**Rattus norvegicus Ckap5 Cytoskeleton-associated protein 5**

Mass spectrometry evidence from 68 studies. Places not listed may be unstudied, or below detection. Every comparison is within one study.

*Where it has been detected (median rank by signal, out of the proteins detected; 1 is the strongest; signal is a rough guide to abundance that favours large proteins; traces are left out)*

- neurointermediate lobe of pituitary: no. 94 of 7400 (2 studies, 72 to 120)
- R28 cells: no. 170 of 4200 (1 study)
- spermatocytes: no. 280 of 4300 (1 study)
- primitive heart tube: no. 530 of 7100 (1 study)
- heart primordium: no. 580 of 7200 (1 study)
- spermatids: no. 490 of 4200 (1 study)
- medial prefrontal cortex: no. 560 of 4500 (1 study)
- Sertoli cells: no. 620 of 4400 (1 study)
- INS-1E cells: no. 830 of 6300 (2 studies, 87 to 1600)
- INS-1 cells: no. 750 of 5000 (1 study)
- medial amygdala: no. 740 of 4500 (1 study)
- frontal cortex: no. 900 of 5800 (2 studies, 270 to 1500)
- left atrium: no. 950 of 5600 (1 study)
- oligodendrocyte precursor cells: no. 760 of 3400 (1 study)
- right atrium: no. 990 of 5700 (1 study)
- astrocytes: no. 790 of 3700 (1 study)
- hippocampus: no. 960 of 4200 (10 studies, middle half 620 to 1200)
- spinal cord: no. 1200 of 6700 (2 studies, 870 to 1600)
- cardiomyocyte-neuron co-culture: no. 760 of 2500 (1 study)
- cortical neurons: no. 890 of 3300 (2 studies, 570 to 1200)
- left ventricle: no. 1100 of 5400 (1 study)
- right ventricle: no. 1100 of 5300 (1 study)
- cultured neuronal cells: no. 1200 of 6300 (1 study)
- neocortex: no. 910 of 3300 (1 study)
- cerebellum molecular layer: no. 1200 of 5100 (1 study)
- nucleus accumbens: no. 1300 of 5900 (2 studies, 380 to 2200)
- trigeminal ganglion: no. 1200 of 4800 (1 study)
- cerebellar white matter: no. 1200 of 4900 (1 study)
- cerebral cortex: no. 1100 of 3900 (1 study)
- thymus: no. 1000 of 3800 (1 study)
- cardiomyocytes: no. 1100 of 4000 (3 studies, 320 to 2400)
- RCS cells: no. 1000 of 3400 (1 study)
- heart left ventricle: no. 1100 of 3400 (3 studies, 840 to 1300)
- testis: no. 1300 of 4400 (2 studies, 1100 to 1600)
- ependymal cells: no. 680 of 1100 (1 study)
- PC12 cells: no. 1400 of 3700 (2 studies, 1100 to 1600)
- brain: no. 1300 of 3300 (5 studies, 940 to 1800)
- cardiac fibroblasts: no. 1400 of 2800 (1 study)
- heart: no. 2100 of 6400 (3 studies, 680 to 2400)
- lung: no. 2300 of 7600 (2 studies, 2100 to 2500)
- ovary: no. 1400 of 2400 (1 study)
- prostate: no. 1900 of 3900 (1 study)
- bone marrow mesenchymal stromal cells: no. 2600 of 7300 (1 study)
- NR8383 cells: no. 2600 of 6000 (1 study)
- kidney: no. 3000 of 7300 (3 studies, 2300 to 3000)
- submandibular gland: no. 2500 of 4700 (1 study)
- kidney tubules: no. 3000 of 5900 (1 study)
- liver: no. 3000 of 5300 (2 studies, 2500 to 3500)
- glomerulus: no. 3200 of 6200 (1 study)
- atrial cardiomyocytes: no. 2700 of 4400 (1 study)

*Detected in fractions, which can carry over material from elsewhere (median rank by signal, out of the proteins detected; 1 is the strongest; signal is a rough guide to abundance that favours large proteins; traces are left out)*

- frontal cortex, synaptosomes: no. 320 of 6700 (1 study)
- L6 myoblasts, membranes: no. 600 of 6200 (1 study)
- INS-1E cells, membranes: no. 1100 of 9300 (1 study)
- hippocampus, synaptoneurosomes: no. 740 of 3800 (1 study)
- brain, synaptic vesicles: no. 880 of 3200 (1 study)
- INS-1E cells, cytoplasm: no. 1300 of 6800 (1 study)

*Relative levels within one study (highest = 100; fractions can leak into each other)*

- testis 100, lung 60, skeletal muscle 37, kidney 36
- tumor cell spheroids 100, angiotumoroids 50, microvascular fragment spheroids 46
- fractions of INS-1E cells: membranes 100, cytoplasm 96, whole 68, nucleus 22

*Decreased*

- angiotumoroid (tumor cells plus microvascular fragments) vs tumor cell spheroid [angiotumoroids of primary rat breast tumor cells co-cultured with adipose-derived microvascular fragments in low-attachment culture vs spheroids of primary rat breast tumor cells grown in low-attachment culture]: 1.9× (n=4)
- 3 days of differentiation vs undifferentiated myoblasts [membrane-enriched fraction of rat L6 myoblast cell line differentiated into myotubes]: 1.4× (n=3)
- 7-day myotubes vs undifferentiated myoblasts [membrane-enriched fraction of rat L6 myoblast cell line differentiated into myotubes]: 1.5× (n=3)
- Torin1 vs untreated, wild type [rat RCS chondrosarcoma cells]: 1.6× (n=4)
- Torin1 vs untreated, Fam134a knockout [rat RCS chondrosarcoma cells]: 1.6× (n=4)
- Torin1 vs untreated, Fam134a/b/c triple knockout [rat RCS chondrosarcoma cells]: 1.7× (n=4)
- Torin1 vs untreated, Tex264 knockout [rat RCS chondrosarcoma cells]: 1.5× (n=4)

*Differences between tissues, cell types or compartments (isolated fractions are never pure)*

- cardiac fibroblasts vs cardiomyocytes [Rattus norvegicus]: 1.6× lower (n=3)
- defect callus with scaffold vs contralateral bone, diabetic rats, 21 days [femoral bone tissue of rats]: 1.6× lower (n=4)
- nucleus vs total lysate [Rattus norvegicus INS-1E cells]: 3.3× lower (n=3)
- lung vs kidney [Rattus norvegicus]: 1.5× higher (n=4)
- testis vs kidney [Rattus norvegicus]: 2.8× higher (n=4)